== ADSS (ADSS HumanOrth) in Sus scrofa [ENSSSCP00000011592] ==

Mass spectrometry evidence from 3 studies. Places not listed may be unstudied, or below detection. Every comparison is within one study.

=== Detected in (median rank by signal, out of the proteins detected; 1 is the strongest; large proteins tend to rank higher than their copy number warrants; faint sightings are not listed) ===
* pituitary gland — no. 1200 of 6400 (1 study)
* peripheral blood mononuclear cells — no. 1300 of 2800 (1 study)
* right ventricle — no. 3500 of 5000 (1 study)